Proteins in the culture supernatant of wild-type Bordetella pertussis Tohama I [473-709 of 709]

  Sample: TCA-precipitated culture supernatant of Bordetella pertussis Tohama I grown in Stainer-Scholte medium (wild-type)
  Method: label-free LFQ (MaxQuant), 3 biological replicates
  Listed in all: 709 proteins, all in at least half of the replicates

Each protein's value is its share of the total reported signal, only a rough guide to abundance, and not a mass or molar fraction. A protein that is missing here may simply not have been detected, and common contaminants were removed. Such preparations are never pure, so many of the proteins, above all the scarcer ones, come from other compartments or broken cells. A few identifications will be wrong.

Putative solute-binding transport protein (Periplasmic) OS (BP2293): 43 ppm; Putative pyruvate dehydrogenase E1 beta subunit OS (BP0628): 43 ppm; Protein tex (tex): 43 ppm; UDP-2,3-diacylglucosamine hydrolase (lpxH): 42 ppm; Pyridoxine/pyridoxamine 5'-phosphate oxidase (pdxH): 42 ppm; Putative exported protein OS (BP3219): 42 ppm; Probable ornithine cyclodeaminase OS (BP0354): 42 ppm; Fumarylacetoacetase OS (fahA): 42 ppm; Putative aminotransferase OS (BP2785): 42 ppm; Cobalamin adenosyltransferase (BP3090): 42 ppm; Thymidylate kinase (tmk): 41 ppm; Putative periplasmic solute binding protein OS (BP3080): 41 ppm.
Lipoate--protein ligase (BP1298): 41 ppm; Putative cytochrome C OS (BP3650): 41 ppm; Pyrroline-5-carboxylate reductase OS (proC): 41 ppm; tRNA-specific 2-thiouridylase MnmA (mnmA): 41 ppm; Cytochrome c oxidase subunit 2 OS (BP3744): 41 ppm; Molybdopterin biosynthesis protein OS (moeA): 40 ppm; Phenylalanine--tRNA ligase beta subunit (pheT): 40 ppm; Acetyl-coenzyme A synthetase OS (acsA): 40 ppm; S-(hydroxymethyl)glutathione dehydrogenase OS (adhI): 40 ppm; Putative lipoprotein OS (BP3454): 40 ppm; Glutamate-1-semialdehyde 2,1-aminomutase (hemL): 39 ppm; Putative oxidoreductase OS (BP2454): 39 ppm.
ATP-dependent protease subunit HslV (hslV): 39 ppm; Putative exported protein OS (BP0237): 39 ppm; Alanine--tRNA ligase (alaS): 39 ppm; Carboxyvinyl-carboxyphosphonate phosphorylmutase OS (BP0718): 39 ppm; Polysaccharide biosynthesis protein OS (Q7VUE7): 38 ppm; 4-hydroxy-tetrahydrodipicolinate reductase (dapB): 38 ppm; Putative exported protein OS (BP0069): 38 ppm; ATP synthase gamma chain (atpG): 37 ppm; Anthranilate synthase component I OS (trpE): 37 ppm; Tryptophan synthase beta chain (trpB): 37 ppm; Molybdate-binding periplasmic protein OS (modB): 36 ppm; Cysteine dioxygenase (BP3320): 36 ppm.
Hydroxymethylglutaryl-CoA lyase OS (hmgcL): 36 ppm; Putative aldehyde dehydrogenase OS (BP3624): 36 ppm; Putative phosphoenolpyruvate synthase regulatory protein (BP1435): 35 ppm; 2-C-methyl-D-erythritol 4-phosphate cytidylyltransferase (ispD): 35 ppm; Succinate dehydrogenase flavoprotein subunit OS (sdhA): 35 ppm; Ribonucleoside-diphosphate reductase OS (nrdA): 35 ppm; Aconitate hydratase B OS (acnB): 35 ppm; Anti-sigma factor antagonist OS (BP2226): 35 ppm; Large ribosomal subunit protein bL21 (rplU): 35 ppm; Protease TldD (BP2909): 35 ppm; Putative exported protein OS (BP1292): 35 ppm; 3-dehydroquinate dehydratase (aroQ): 35 ppm.
Putative exported protein OS (BP0200): 35 ppm; 3-oxoadipate CoA-transferase subunit B OS (catJ): 35 ppm; Large ribosomal subunit protein uL24 (rplX): 34 ppm; Glutamate synthase (BP3754): 34 ppm; Probable enoyl-CoA hydratase OS (paaG): 34 ppm; 4-hydroxy-3-methylbut-2-enyl diphosphate reductase (ispH): 34 ppm; Shikimate dehydrogenase (NADP(+)) (aroE): 34 ppm; Integration host factor subunit alpha (ihfA): 34 ppm; Peptide methionine sulfoxide reductase MsrA OS (msrA): 34 ppm; MGS-like domain-containing protein (BP1806): 33 ppm; Probable enoyl-CoA hydratase/isomerase OS (BP0627): 33 ppm; Alanine racemase OS (dadX): 33 ppm.
UDP-N-acetylmuramoylalanine--D-glutamate ligase (murD): 33 ppm; Tryptophan--tRNA ligase (trpS): 32 ppm; Quercetin 2,3-dioxygenase (BP1601): 32 ppm; Activator of Hsp90 ATPase homologue 1/2-like C-terminal domain-containing protein (BP2144): 31 ppm, seen in 2 of 3; Small ribosomal subunit protein uS10 (rpsJ): 31 ppm; Acyl-CoA thioesterase (BP2402): 31 ppm; Bis(5'-nucleosyl)-tetraphosphatase, symmetrical (apaH): 31 ppm; Dihydrolipoyl dehydrogenase OS (lpdA): 30 ppm; L-threonine dehydratase OS (ilvA): 30 ppm; Putative exported protein OS (BP3700): 29 ppm, seen in 2 of 3; AMP nucleosidase OS (amn): 29 ppm; Bifunctional protein FolD 1 (folD1): 29 ppm.
Cell division protein ZapA OS (BP3047): 29 ppm, seen in 2 of 3; Single-stranded DNA-binding protein (ssb): 28 ppm; Putative exported protein OS (BP2873): 28 ppm; Molybdopterin-guanine dinucleotide biosynthesis protein B OS (mobB): 28 ppm; Putative lipoprotein OS (BP3760): 28 ppm; Phasin domain-containing protein (BP3441): 28 ppm; Thioesterase domain-containing protein (BP2865): 28 ppm; Nicotinate phosphoribosyltransferase (pncB): 28 ppm; Putative peptidase OS (BP0608): 27 ppm; CBS domain-containing protein (BP1087): 27 ppm; N-(5'-phosphoribosyl)anthranilate isomerase (trpF): 27 ppm; Phosphoribosylformylglycinamidine synthase OS (purL): 27 ppm.
NADP-dependent malic enzyme OS (Q7VTQ8): 27 ppm; Glycerol kinase (glpK): 27 ppm, seen in 2 of 3; Putative exodeoxyribonuclease III OS (BP2110): 27 ppm; Enoyl-[acyl-carrier-protein] reductase (fabI): 27 ppm; Phytanoyl-CoA dioxygenase (BP3605): 27 ppm; Dermonecrotic toxin OS (dnt): 27 ppm; Ribosomal silencing factor RsfS OS (rsfS): 26 ppm, seen in 2 of 3; Ferredoxin OS (BP3582): 26 ppm; MaoC-like domain-containing protein (BP1536): 26 ppm; Pyruvate dehydrogenase E1 component OS (aceE): 26 ppm; Outer membrane protein assembly factor BamD OS (comL): 26 ppm, seen in 2 of 3; Putative leu/ile/val-binding protein OS (BP0622): 26 ppm.
DNA topoisomerase OS (topB): 25 ppm; Putative hydrolase OS (BP3036): 25 ppm; Putative exported protein OS (BP1907): 25 ppm; Putative aminohydrolase OS (BP3063): 25 ppm, seen in 2 of 3; Polymerase/histidinol phosphatase N-terminal domain-containing protein (BP1116): 25 ppm, seen in 2 of 3; Putative exported protein OS (BP0807): 25 ppm; Phenylalanine--tRNA ligase alpha subunit (pheS): 25 ppm; Putative exported protein OS (BP0114): 25 ppm; Uncharacterized protein (BP1304): 25 ppm; Oligoribonuclease (orn): 25 ppm; Putative lipoprotein OS (BP0178): 24 ppm; Putative exported protein OS (BP1211): 24 ppm.
Putative toxin OS (BP1251): 24 ppm; Putative NAD synthetase OS (nadE): 24 ppm, seen in 2 of 3; ATP-dependent zinc metalloprotease FtsH OS (ftsH): 24 ppm; Polyketide cyclase / dehydrase and lipid transport (BP1205): 23 ppm; Homoserine kinase OS (thrB): 23 ppm; Iron-sulfur cluster assembly scaffold protein IscU OS (iscU): 23 ppm; Serine acetyltransferase OS (srpH): 23 ppm; Putative iron-sulfur protein OS (BP2804): 23 ppm; Putative membrane protein OS (BP1555): 22 ppm, seen in 2 of 3; Acyl-[acyl-carrier-protein]--UDP-N-acetylglucosamine O-acyltransferase OS (lpxA): 22 ppm; 5-oxoprolinase OS (oplaH): 22 ppm, seen in 2 of 3; Beta-lactamase hydrolase-like protein phosphatase-like domain-containing protein (BP0411): 22 ppm, seen in 2 of 3.
Tartrate dehydrogenase OS (BP2291): 22 ppm; Dual-action ribosomal maturation protein DarP (darP): 22 ppm; Putative acetolactate synthase large subunit OS (ilvG): 22 ppm; 3-hydroxyacyl-[acyl-carrier-protein] dehydratase FabZ (fabZ): 21 ppm; Inositol monophosphatase-family protein OS (BP2813): 21 ppm; PKHD-type hydroxylase BP3529 (BP3529): 21 ppm; FAD assembly factor SdhE (BP2359): 21 ppm, seen in 2 of 3; Phosphoserine aminotransferase (serC): 21 ppm; Molybdenum cofactor sulfurase middle domain-containing protein (BP3468): 20 ppm, seen in 2 of 3; Putative membrane protein OS (BP2751): 20 ppm; FeS assembly protein IscX (BP1805): 20 ppm, seen in 2 of 3; Uncharacterized protein (BP1849): 20 ppm, seen in 2 of 3.
Molecular chaperone (BP1471): 20 ppm; Putative arginase OS (BP1531): 20 ppm; 2-C-methyl-D-erythritol 2,4-cyclodiphosphate synthase (ispF): 20 ppm; Protein-L-isoaspartate O-methyltransferase (BP3599): 19 ppm; Putative carboxymethylenebutenolidase OS (BP1256): 19 ppm, seen in 2 of 3; Cell division protein ZipA OS (BP3559): 19 ppm; Putative oxidoreductase OS (BP0208): 19 ppm, seen in 2 of 3; Diaminopimelate epimerase OS (dapF): 19 ppm; NADH-quinone oxidoreductase OS (nuoG): 19 ppm; Putative mandelate racemase OS (BP1359): 19 ppm, seen in 2 of 3; Methionine aminopeptidase OS (map): 18 ppm, seen in 2 of 3; Transcription elongation factor GreB OS (greB): 18 ppm.
Peptide chain release factor 2 (prfB): 18 ppm; Conserved ATP-binding protein OS (BP2307): 18 ppm, seen in 2 of 3; Probable carboxylesterase OS (BP2966): 18 ppm, seen in 2 of 3; Ribonuclease E OS (rne): 18 ppm; Probable dioxygenase OS (BP0153): 18 ppm, seen in 2 of 3; Arsenate reductase (BP2344): 18 ppm; Globin-like protein OS (BP2350): 18 ppm, seen in 2 of 3; GntR-family transcription regulator OS (BP0356): 17 ppm; Chorismate synthase (aroC): 17 ppm, seen in 2 of 3; Acetylornithine deacetylase OS (BP3588): 17 ppm; Putative thioesterase OS (BP2807): 17 ppm; Arginine--tRNA ligase (argS): 17 ppm, seen in 2 of 3.
Rod shape-determining protein OS (mreB): 17 ppm; Acetolactate synthase small subunit OS (ilvH): 17 ppm; Putative gamma-glutamyltranspeptidase OS (BP3052): 17 ppm; Poly(3-hydroxybutyrate) depolymerase (BP3296): 17 ppm, seen in 2 of 3; Molybdopterin converting factor OS (moaE): 17 ppm, seen in 2 of 3; Small ribosomal subunit protein uS8 (rpsH): 17 ppm; Putative 3,4-dihydroxy-2-butanone 4-phosphate synthase OS (ribB): 17 ppm; Homogentisate 1,2-dioxygenase (hmgA): 17 ppm, seen in 2 of 3; Uncharacterized protein (BP3511): 16 ppm; Succinate dehydrogenase iron-sulfur subunit OS (sdhB): 16 ppm; Stringent starvation protein B OS (sspB): 16 ppm, seen in 2 of 3; D,D-heptose 1,7-bisphosphate phosphatase OS (BP0035): 16 ppm, seen in 2 of 3.
Thiamine-phosphate synthase (thiE): 16 ppm; Putative integral membrane protein OS (BP2959): 15 ppm, seen in 2 of 3; Putative exported protein OS (BP1727): 15 ppm, seen in 2 of 3; Putative exported protein OS (BP2647): 15 ppm; Putative amidohydrolase OS (BP2301): 15 ppm; 3-methyl-2-oxobutanoate hydroxymethyltransferase (panB): 15 ppm; DUF484 family protein (BP3075): 15 ppm, seen in 2 of 3; Phosphomethylpyrimidine kinase OS (thiD): 15 ppm, seen in 2 of 3; Peptidylprolyl isomerase OS (ppiD): 15 ppm; Capsular polysaccharide biosynthesis protein OS (wbpP): 15 ppm, seen in 2 of 3; Peptidyl-tRNA hydrolase (pth): 14 ppm; Respiratory-chain NADH dehydrogenase, 51 kDa subunit OS (nuoF): 14 ppm, seen in 2 of 3.
DUF1178 family protein (BP2006): 14 ppm; Translation initiation factor IF-3 (infC): 14 ppm, seen in 2 of 3; Putative RNA polymerase sigma factor OS (brpL): 14 ppm; NADH-quinone oxidoreductase subunit D (nuoD): 13 ppm; Glucose-6-phosphate isomerase (pgi): 13 ppm, seen in 2 of 3; Putative exported protein OS (BP3178): 13 ppm, seen in 2 of 3; Cysteine synthase OS (cysM): 13 ppm, seen in 2 of 3; DNA-directed RNA polymerase subunit omega (rpoZ): 13 ppm; UPF0250 protein BP0104 (BP0104): 13 ppm; Putative hydrolase OS (BP3857): 12 ppm, seen in 2 of 3; Putative exported protein OS (BP1153): 12 ppm, seen in 2 of 3; Putative membrane protein OS (hflK): 12 ppm, seen in 2 of 3.
Succinyl-diaminopimelate desuccinylase (dapE): 12 ppm; Phosphoserine phosphatase OS (serB): 12 ppm; Putative exported protein OS (BP1698): 12 ppm; 3-octaprenyl-4-hydroxybenzoate carboxy-lyase (ubiD): 12 ppm, seen in 2 of 3; Putative membrane protein OS (BP3003): 12 ppm, seen in 2 of 3; Phosphoheptose isomerase OS (gmhA): 12 ppm, seen in 2 of 3; Probable transcriptional regulatory protein BP2308 (BP2308): 12 ppm; Segregation and condensation protein B OS (BP1243): 12 ppm; Putative exported protein OS (BP3756): 12 ppm; Uncharacterized protein (BP2183): 11 ppm, seen in 2 of 3; 7-cyano-7-deazaguanine synthase (queC): 11 ppm, seen in 2 of 3; Putative peptidase OS (BP1017): 10 ppm.
UPF0033 domain-containing protein (BP1837): 9.5 ppm, seen in 2 of 3; DNA-binding protein Hu-beta OS (hupB): 9.4 ppm; Gamma-glutamyl phosphate reductase (proA): 9.4 ppm, seen in 2 of 3; Uracil phosphoribosyltransferase (upp): 9.4 ppm, seen in 2 of 3; Cysteine desulfurase IscS OS (iscS): 9.2 ppm; Putative exported protein OS (BP0570): 9.2 ppm, seen in 2 of 3; Histone deacetylase family protein OS (BP0960): 9.1 ppm, seen in 2 of 3; Large ribosomal subunit protein bL17 (rplQ): 9.1 ppm; Putative exported protein OS (BP2425): 9.1 ppm; Peptide deformylase 1 (def1): 8.9 ppm, seen in 2 of 3; Putative membrane protein OS (BP1057): 8.8 ppm; SPOR domain-containing protein (BP1413): 8.4 ppm.
Putative regulatory protein FmdB zinc ribbon domain-containing protein (BP0707): 8 ppm, seen in 2 of 3; Peptide methionine sulfoxide reductase MsrB OS (msrB): 7.9 ppm, seen in 2 of 3; Small ribosomal subunit protein bS6 (rpsF): 7.9 ppm; Putative pyruvate dehydrogenase E1 component, alpha subunit OS (pdhA): 7.6 ppm, seen in 2 of 3; Heme-binding protein (BP2411): 7.6 ppm; 2-dehydro-3-deoxyphosphooctonate aldolase (kdsA): 7.4 ppm, seen in 2 of 3; Transaldolase (tal): 7.1 ppm, seen in 2 of 3; Phosphoglucosamine mutase (glmM): 7 ppm, seen in 2 of 3; Putative exported protein OS (BP0771): 7 ppm, seen in 2 of 3; 2-dehydropantoate 2-reductase OS (BP1360): 6.7 ppm, seen in 2 of 3; Putative exported protein OS (BP2535): 6.7 ppm, seen in 2 of 3; Fructose-1,6-bisphosphatase class 1 (fbp): 6.6 ppm, seen in 2 of 3.
Putative amidase OS (BP1874): 6.4 ppm, seen in 2 of 3; Large ribosomal subunit protein uL6 (rplF): 6 ppm, seen in 2 of 3; Acetolactate synthase OS (ilvI): 5.9 ppm, seen in 2 of 3; Putative exported protein OS (BP2125A): 5.7 ppm, seen in 2 of 3; Putative exported protein OS (BP1667): 4.5 ppm, seen in 2 of 3; SCO1/SenC family protein OS (BP3734): 4.4 ppm, seen in 2 of 3; Putative lipoprotein OS (BP2564): 2.9 ppm; Cyclic pyranopterin monophosphate synthase (moaC): 2.8 ppm; Isoprenyl transferase (uppS): 2.4 ppm, seen in 2 of 3.